Title: Protein copy numbers in nuclei from 2–4 h Drosophila melanogaster embryos (1 to 274 of 3573)

Nuclei were purified from fruit fly embryos collected 2–4 hours after fertilization, when the embryo is completing its rapid syncytial nuclear divisions and forming cells. A known amount of a commercial mix of human standard proteins was added to each lysate. This let signal intensities be converted into absolute copy numbers, scaled to the number of genome copies counted in the sample.

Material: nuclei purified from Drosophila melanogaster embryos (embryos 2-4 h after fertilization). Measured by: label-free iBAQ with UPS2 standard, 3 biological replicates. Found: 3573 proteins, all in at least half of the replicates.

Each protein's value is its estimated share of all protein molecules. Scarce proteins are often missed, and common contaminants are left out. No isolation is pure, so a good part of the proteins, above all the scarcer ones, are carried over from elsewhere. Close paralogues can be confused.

rank,gene,description,abundance (%),usual location
1,His4,Histone H4,3.5,nucleus and chromosome
2,His3.3A,Histone H3,2.3,
3,His2B,Histone H2B,1.9,nucleus and chromosome
4,His2Av,Histone H2A.v,1.3,nucleus and chromosome
5,smt3,Small ubiquitin-related modifier,1,
6,Fkbp39,39 kDa FK506-binding nuclear protein,0.97,nucleus
7,RpL34a,Large ribosomal subunit protein eL34,0.7,
8,eEF1alpha1,Elongation factor 1-alpha 1,0.7,cytoplasm
9,RpS25,Small ribosomal subunit protein eS25,0.68,
10,RpL7A,Large ribosomal subunit protein eL8,0.68,
11,His2A,Histone H2A,0.65,nucleus and chromosome
12,RpLP0,Large ribosomal subunit protein uL10,0.65,cytoplasm and nucleus
13,RpS14b,"Ribosomal protein S14b, isoform B",0.64,
14,sesB,"ADP,ATP carrier protein",0.62,mitochondrion
15,RpS3A,Small ribosomal subunit protein eS1,0.61,cytoplasm
16,Q5U0W4,GM06787p,0.61,
17,RpLP1,Large ribosomal subunit protein P1,0.59,
18,RpS8,Small ribosomal subunit protein eS8,0.58,cytoplasm and membrane
19,RpS15,40S ribosomal protein S15,0.58,
20,RpL32,Large ribosomal subunit protein eL32,0.58,
21,sta,Small ribosomal subunit protein uS2,0.57,cytoplasm and nucleus
22,RpS28b,Small ribosomal subunit protein eS28,0.57,
23,RpL4,Large ribosomal subunit protein uL4,0.56,
24,betaTub56D,Tubulin beta-1 chain,0.54,cytoplasm and cytoskeleton
25,RpL31,Large ribosomal subunit protein eL31,0.54,
26,RpS19a,Small ribosomal subunit protein eS19A,0.54,
27,RpL18A,Large ribosomal subunit protein eL20,0.54,
28,RpS7,Small ribosomal subunit protein eS7,0.53,
29,RpS9,Small ribosomal subunit protein uS4,0.52,cytoplasm and nucleus
30,RpL29,Large ribosomal subunit protein eL29,0.51,
31,RpS18,Small ribosomal subunit protein uS13,0.51,cytoplasm
32,RpL27,60S ribosomal protein L27,0.5,
33,RpL28,Large ribosomal subunit protein eL28,0.5,
34,RpS29,Small ribosomal subunit protein uS14,0.49,cytoplasm and cytosol
35,RpS26,Small ribosomal subunit protein eS26,0.48,cytoplasm and cytosol
36,RpL36,Large ribosomal subunit protein eL36,0.47,cytoplasm and cytosol
37,RpS27,40S ribosomal protein S27,0.47,
38,RpS3,Small ribosomal subunit protein uS3,0.47,cytoplasm and nucleus
39,RpL13,Large ribosomal subunit protein eL13,0.46,cytoplasm
40,RpL23A,Ribosomal protein L23a,0.45,
41,RpS16,Small ribosomal subunit protein uS9,0.45,
42,RpL7,Large ribosomal subunit protein uL30,0.44,
43,RpS4,Small ribosomal subunit protein eS4,0.44,
44,RpL5,Large ribosomal subunit protein uL18,0.44,cytoplasm and nucleus
45,RpL23,Large ribosomal subunit protein uL14,0.43,
46,RpS17,Small ribosomal subunit protein eS17,0.43,
47,RpS12,Small ribosomal subunit protein eS12,0.42,nucleus and nucleolus
48,RpL10,Large ribosomal subunit protein uL16,0.42,
49,RpL12,Large ribosomal subunit protein uL11,0.42,
50,Hsc70-4,Heat shock 70 kDa protein cognate 4,0.42,cytoplasm and perinuclear region
51,RpL24,Large ribosomal subunit protein eL24,0.42,
52,RpS6,Small ribosomal subunit protein eS6,0.41,cytoplasm and nucleus
53,RpL15,Large ribosomal subunit protein eL15,0.41,
54,RpS24,40S ribosomal protein S24,0.41,
55,RpL8,Large ribosomal subunit protein uL2,0.41,cytoplasm
56,B52,Serine-arginine protein 55,0.41,nucleus
57,RpL10Ab,Large ribosomal subunit protein uL1,0.4,
58,RpS20,Small ribosomal subunit protein uS10,0.4,
59,RpL9,Large ribosomal subunit protein uL6,0.4,
60,RpL19,Large ribosomal subunit protein eL19,0.39,
61,hoip,NHP2-like protein 1 homolog,0.38,nucleus and nucleolus
62,RpL6,"Ribosomal protein L6, isoform A",0.38,
63,RpL11,Large ribosomal subunit protein uL5,0.37,nucleus and cytoplasm
64,RpS11,Small ribosomal subunit protein uS17,0.37,
65,RpS27A,Ubiquitin-ribosomal protein eS31 fusion protein,0.37,cytoplasm and nucleus
66,RpL21,Large ribosomal subunit protein eL21,0.36,
67,RpS2,Small ribosomal subunit protein uS5,0.36,
68,RpL26,GEO07453p1,0.35,
69,RpS10b,Small ribosomal subunit protein eS10B,0.35,cytoplasm
70,RpS13,Small ribosomal subunit protein uS15,0.35,cytoplasm and nucleus
71,RpL30,"CG10652-PA, isoform A",0.35,
72,RpLP2,Large ribosomal subunit protein P2,0.35,
73,RpS23,Small ribosomal subunit protein uS12,0.34,cytoplasm and cytosol
74,Rack1,Small ribosomal subunit protein RACK1,0.32,
75,RpL3,Large ribosomal subunit protein uL3,0.32,cytoplasm
76,RpL37A,Large ribosomal subunit protein eL43,0.32,
77,Pen,Importin subunit alpha,0.32,cytoplasm and nucleus
78,RpS5a,Small ribosomal subunit protein uS7A,0.3,
79,RpL35,"CG4111-PB, isoform B",0.3,
80,RpL27A,Large ribosomal subunit protein uL15,0.3,
81,Lam,Lamin Dm0,0.29,nucleus and cytoplasm
82,RpL22,Large ribosomal subunit protein eL22,0.28,
83,Fib,rRNA 2'-O-methyltransferase fibrillarin,0.28,nucleus and nucleolus
84,alphaTub84D/alphaTub84B,Tubulin alpha-3 chain,0.28,cytoplasm and cytoskeleton
85,RpL18,Large ribosomal subunit protein eL18,0.28,cytoplasm
86,RpS15Aa,Small ribosomal subunit protein uS8A,0.27,
87,RpL38,Large ribosomal subunit protein eL38,0.27,
88,Act57B,Actin-57B,0.26,cytoplasm and cytoskeleton
89,RpL35A,Large ribosomal subunit protein eL33,0.26,
90,bic,Transcription factor BTF3,0.26,
91,rump,FI21236p1,0.26,
92,CG3509,CG3509 protein,0.26,
93,RpL37-1,Large ribosomal subunit protein eL37A,0.25,
94,RpL17,Large ribosomal subunit protein uL22,0.25,
95,Rm62,ATP-dependent RNA helicase p62,0.25,nucleus and nucleolus
96,eEF1gamma,Elongation factor 1-gamma,0.24,cytoplasm and nucleus
97,SF2,LD40489p,0.24,
98,RpS5b,Small ribosomal subunit protein uS7B,0.23,
99,RpL36A,IP17351p,0.23,
100,eEF1beta,Probable elongation factor 1-beta,0.22,
101,SmD2,Probable small nuclear ribonucleoprotein Sm D2,0.21,nucleus and cytoplasm
102,Prp19,Pre-mRNA-processing factor 19,0.21,
103,Nop10,H/ACA ribonucleoprotein complex subunit 3,0.21,nucleus and nucleolus
104,Vap-33A,"CG5014-PB, isoform B",0.21,
105,Ref1,LD24793p,0.2,
106,Su(var)205,Heterochromatin protein 1,0.2,nucleus and nucleoplasm
107,Top2,DNA topoisomerase 2,0.2,nucleus and chromosome
108,RpL13A,Large ribosomal subunit protein uL13,0.19,
109,P62937ups,"PPIA_HUMAN_UPS Peptidyl-prolyl cis-trans isomerase A (Chain 1-165, N terminal His tag)- Homo sapiens (Human)",0.19,
110,His1:CG33801,Histone H1,0.19,
111,Nop56,Nucleolar protein 56,0.19,
112,D1,Chromosomal protein D1,0.18,nucleus and chromosome
113,CNBP,CCHC-type zinc finger nucleic acid binding protein,0.18,nucleus and cytoplasm
114,Ote,Otefin,0.17,nucleus and nucleoplasm
115,Q06830ups,PRDX1_HUMAN_UPS Peroxiredoxin 1 (Chain 2-199),0.17,
116,ctp/Cdlc2,"Dynein light chain 1, cytoplasmic",0.16,cytoplasm and cytoskeleton
117,alphaTub67C,Tubulin alpha-4 chain,0.16,cytoplasm and cytoskeleton
118,SmE,Probable small nuclear ribonucleoprotein E,0.16,nucleus and cytoplasm
119,dre4,FACT complex subunit spt16,0.16,nucleus and chromosome
120,Ssrp,FACT complex subunit Ssrp1,0.15,nucleus and chromosome
121,Pep,Zinc finger protein on ecdysone puffs,0.15,nucleus and chromosome
122,Tudor-SN,Staphylococcal nuclease domain-containing protein 1,0.15,cytoplasm and nucleus
123,eEF5,Eukaryotic translation initiation factor 5A,0.15,cytoplasm
124,rin,AT27578p,0.15,
125,nop5,CG10206 protein,0.15,
126,Pp1-87B/Pp1-13C,Serine/threonine-protein phosphatase alpha-2 isoform,0.15,cytoplasm
127,Rcc1,Regulator of chromosome condensation,0.14,nucleus and cytoplasm
128,P63165ups,"SUMO1_HUMAN_UPS Small ubiquitin-related modifier 1 (Chain 1-97, N-terminal GST tag)",0.14,
129,Caf1-55,Chromatin assembly factor 1 p55 subunit,0.14,nucleus
130,Phb1,Prohibitin 1,0.14,
131,SmB,Small nuclear ribonucleoprotein-associated protein B,0.14,nucleus and cajal body
132,CkIIalpha,Casein kinase II subunit alpha,0.14,nucleus and nucleolus
133,CtBP,"C-terminal binding protein, isoform F",0.13,
134,Tapdelta,Translocon-associated protein subunit delta,0.13,
135,Fs(2)Ket,Importin subunit beta,0.13,cytoplasm
136,P00167ups,"CYB5_HUMAN_UPS Cytochrome b5 (Chain 1-134, N-terminal His tag)",0.13,
137,mt:CoII,Cytochrome c oxidase subunit 2,0.13,mitochondrion
138,Cam,Calmodulin,0.13,cytoplasm and cell cortex
139,Nup358,E3 SUMO-protein ligase RanBP2,0.13,nucleus and nuclear pore complex
140,pAbp,Polyadenylate-binding protein,0.13,
141,eEF1delta,Probable elongation factor 1-delta,0.12,
142,RfC3,Activator 1 subunit 5,0.12,
143,pont,RuvB-like helicase 1,0.12,nucleus
144,RfC4,Replication factor C subunit 2,0.12,nucleus
145,COX5A,"Cytochrome c oxidase subunit 5A, mitochondrial",0.12,mitochondrion
146,Phb2,"Prohibitin 2, isoform E",0.12,
147,sle,Protein slender lobes,0.12,nucleus and nucleolus
148,SsRbeta,Translocon-associated protein subunit beta,0.12,
149,Rfc37,Replication factor C subunit 2,0.12,
150,PCNA,Proliferating cell nuclear antigen,0.12,nucleus and chromosome
151,COX4,"CG10664-PA, isoform A",0.12,
152,Hsc70-3,Endoplasmic reticulum chaperone BiP,0.12,endoplasmic reticulum
153,Droj2,"DnaJ-like-2, isoform A",0.11,
154,COX7A,"Cytochrome c oxidase subunit 7A, mitochondrial",0.11,mitochondrion
155,RanGAP,Ran GTPase-activating protein,0.11,cytoplasm and nucleus
156,14-3-3epsilon-RD,AT09839p,0.11,
157,Ran,GTP-binding nuclear protein Ran,0.11,nucleus and cytoplasm
158,Sec13,Protein SEC13 homolog,0.11,nucleus and nucleoplasm
159,polo,Serine/threonine-protein kinase polo,0.11,cytoplasm
160,scu,3-hydroxyacyl-CoA dehydrogenase type-2,0.11,mitochondrion
161,Nacalpha,Nascent polypeptide-associated complex subunit alpha,0.11,
162,Rae1,Protein Rae1,0.11,cytoplasm and perinuclear region
163,Sec61beta,Protein transport protein Sec61 subunit beta,0.11,
164,SmD1,Probable small nuclear ribonucleoprotein Sm D1,0.11,nucleus and cytoplasm
165,Nup62,Nuclear pore glycoprotein p62,0.11,nucleus and chromosome
166,P02144ups,MYG_HUMAN_UPS Myoglobin (Chain 2-154),0.1,
167,Nop60B,H/ACA ribonucleoprotein complex subunit 4,0.1,nucleus and nucleolus
168,Rbp1,RNA-binding protein 1,0.1,nucleus
169,cype,"Cyclope, isoform A",0.1,
170,vig2,SD06613p,0.1,
171,x16,Serine/arginine-rich splicing factor x16,0.098,nucleus
172,mtSSB,"Single-stranded DNA-binding protein, mitochondrial",0.096,mitochondrion
173,Bap55,Brahma associated protein 55kD,0.095,
174,SmD3,Small nuclear ribonucleoprotein Sm D3,0.093,nucleus and cytoplasm
175,eEF2,Eukaryotic translation elongation factor 2,0.093,cytoplasm
176,CkIIbeta,Casein kinase II subunit beta,0.093,
177,Iswi,Chromatin-remodeling complex ATPase chain Iswi,0.093,nucleus
178,COX6B,"CG14235-PB, isoform B",0.093,
179,Nup50,Nuclear pore complex protein Nup50,0.092,nucleus and nucleoplasm
180,CG10576,"CG10576, isoform A",0.092,
181,Dad1,Dolichyl-diphosphooligosaccharide--protein glycosyltransferase subunit DAD1,0.089,endoplasmic reticulum
182,hfp,Poly(U)-binding-splicing factor hfp,0.088,nucleus
183,SNRPG,Probable small nuclear ribonucleoprotein G,0.088,cytoplasm and cytosol
184,Sec61alpha,DSec61alpha,0.087,
185,Mgstl,"CG1742-PA, isoform A",0.087,
186,Mgtor,Nucleoprotein TPR,0.087,nucleus and nuclear pore complex
187,TFAM,LD40493p,0.087,
188,Map60,LD02709p,0.086,
189,Nup98-96,Nuclear pore complex protein Nup98-Nup96,0.085,chromosome and nucleus
190,RfC38,"Replication factor C 38kD subunit, isoform A",0.085,
191,P04040ups,CATA_HUMAN_UPS Catalase (Chain 2-527),0.084,
192,Cdk1,Cyclin-dependent kinase 1,0.084,nucleus
193,Nurf-38,Inorganic pyrophosphatase,0.082,cytoplasm and nucleus
194,bel,ATP-dependent RNA helicase bel,0.082,cytoplasm
195,Nup43,Nucleoporin 43kD,0.082,
196,Act5C,Actin-5C,0.081,cytoplasm and cytoskeleton
197,Gar1,H/ACA ribonucleoprotein complex subunit 1,0.08,nucleus and nucleolus
198,rept,RuvB-like helicase 2,0.08,nucleus
199,Hel25E,ATP-dependent RNA helicase WM6,0.079,nucleus
200,NHP2,H/ACA ribonucleoprotein complex subunit 2,0.077,nucleus and nucleolus
201,Dmel\CG8507,LD29322p,0.075,
202,mod,DNA-binding protein modulo,0.075,nucleus
203,Nup93-1,Nuclear pore complex protein Nup93-1,0.073,nucleus and nuclear pore complex
204,lola,"Longitudinals lacking protein, isoform G",0.072,nucleus
205,Capr,Caprin homolog,0.072,lipid droplet
206,lark,RNA-binding protein lark,0.071,cytoplasm and nucleus
207,U2A,Probable U2 small nuclear ribonucleoprotein A',0.071,nucleus
208,CG33303,Dolichyl-diphosphooligosaccharide--protein glycosyltransferase subunit 1,0.07,
209,CG7483,Eukaryotic initiation factor 4A-III,0.07,nucleus
210,nonA,Protein no-on-transient A,0.07,
211,pzg,LD15904p,0.069,
212,Klp10A,Kinesin-like protein Klp10A,0.069,cytoplasm and cytoskeleton
213,Cpsf6,Cleavage and polyadenylation specificity factor subunit 6,0.068,nucleus
214,Nup75,Nuclear pore complex protein Nup75,0.068,nucleus and nuclear pore complex
215,Tecr,very-long-chain enoyl-CoA reductase,0.067,
216,Nmt,Glycylpeptide N-tetradecanoyltransferase,0.066,membrane
217,ND-MLRQ,"CG32230, isoform B",0.066,
218,alt,"Aluminum tubes, isoform G",0.066,
219,levy,"Levy, isoform A",0.066,
220,Srp54,LD29830p,0.065,
221,gammaTub37C,Tubulin gamma-2 chain,0.065,cytoplasm and cytoskeleton
222,ATPsynbeta,"ATP synthase subunit beta, mitochondrial",0.065,mitochondrion
223,Nup107,Nuclear pore complex protein,0.065,
224,SmF,Small nuclear ribonucleoprotein F,0.064,nucleus and cytoplasm
225,Bub3,"Bub3, isoform A",0.063,
226,NO66,Bifunctional lysine-specific demethylase and histidyl-hydroxylase NO66,0.062,nucleus
227,CG3436,"CG3436, isoform A",0.061,
228,mor,Brahma associated protein 155 kDa,0.061,
229,ball,Nucleosomal histone kinase 1,0.061,cytoplasm and nucleus
230,Nup58,Nuclear pore complex protein Nup58,0.061,nucleus and nuclear pore complex
231,Nup153,Nuclear pore complex protein Nup153,0.06,nucleus and nuclear pore complex
232,Chrac-14,DNA polymerase epsilon subunit 3,0.06,nucleus
233,nito,RNA-binding protein spenito,0.059,nucleus
234,dco,Discs overgrown protein kinase,0.059,nucleus and cytoplasm
235,CstF-64,Cleavage stimulation factor 64 kilodalton subunit,0.059,
236,lolal,Longitudinals lacking protein-like,0.059,nucleus
237,Rrp1,Recombination repair protein 1,0.058,nucleus
238,Ost48,Dolichyl-diphosphooligosaccharide--protein glycosyltransferase 48 kDa subunit,0.058,endoplasmic reticulum
239,porin,Voltage-dependent anion-selective channel,0.058,mitochondrion
240,Gp210,Nuclear pore membrane glycoprotein 210,0.058,nucleus and nuclear pore complex
241,CK01296,Translocon-associated protein subunit gamma,0.058,
242,Nup205,Nuclear pore complex protein Nup205,0.057,nucleus and nuclear pore complex
243,CG3689,"CG3689, isoform B",0.057,
244,bor,ATPase family AAA domain-containing protein 3A homolog,0.057,mitochondrion
245,msps,"Mini spindles, isoform D",0.057,
246,Nup35,Nucleoporin Nup35,0.057,nucleus and nuclear pore complex
247,HDAC1,Histone deacetylase HDAC1,0.056,nucleus
248,me31B,ATP-dependent RNA helicase me31b,0.056,cytoplasm and cytoplasmic ribonucleoprotein granule
249,l(3)03670,Lethal (3) 03670,0.056,
250,CG13096,Ribosomal L1 domain-containing protein CG13096,0.056,
251,eIF4E1,Eukaryotic translation initiation factor 4E1,0.055,cytoplasm and cytoplasmic ribonucleoprotein granule
252,Polr2E,"DNA-directed RNA polymerases I, II, and III subunit RPABC1",0.055,
253,Polr2H,"DNA-directed RNA polymerases I, II, and III subunit RPABC3",0.055,
254,Gnf1,Replication factor C subunit 1,0.054,nucleus
255,snf,U1 small nuclear ribonucleoprotein A,0.054,nucleus
256,Nup44A,Nucleoporin seh1,0.053,nucleus and lysosome
257,Mitofilin,MICOS complex subunit Mic60,0.053,mitochondrion
258,Jabba,"Jabba, isoform I",0.053,
259,tral,"Trailer hitch, isoform C",0.053,
260,Set,Protein SET,0.052,
261,OstDelta,Dolichyl-diphosphooligosaccharide--protein glycosyltransferase subunit 2,0.052,
262,14-3-3zeta,14-3-3 protein zeta,0.052,cytoplasm and early endosome
263,COX5B,"Cytochrome c oxidase subunit 5B, isoform A",0.051,
264,Nup133,Nuclear pore complex protein Nup133,0.051,nucleus and nuclear pore complex
265,Cdc5,"Cell division cycle 5 ortholog, isoform A",0.05,
266,Nup54,Probable nucleoporin Nup54,0.05,nucleus and nuclear pore complex
267,cass,Apoptosis inhibitor 5 homolog,0.05,nucleus
268,Chrac-16,Chromatin accessibility complex 16kD protein,0.049,nucleus
269,HmgD,High mobility group protein D,0.049,nucleus and chromosome
270,Nup37,Nucleoporin Nup37,0.049,nucleus and nuclear pore complex
271,Brr2,U5 small nuclear ribonucleoprotein 200 kDa helicase,0.049,nucleus
272,eIF4A,Eukaryotic initiation factor 4A,0.049,cytoplasm and cytoplasmic ribonucleoprotein granule
273,mbo,Nuclear pore complex protein Nup88,0.048,nucleus and nuclear pore complex
274,Dmel\CG4849,116 kDa U5 small nuclear ribonucleoprotein component,0.048,

Core histones H4, H3, H2B and the variant H2A.v lead the list, as expected for chromatin, together with SUMO and the nuclear FK506-binding protein Fkbp39. Many ribosomal proteins and elongation factor 1-alpha also rank highly, so the preparation carries ribosomes and other material from outside the nucleus. Values are each protein's share of the total molar amount in the sample, not copies per genome.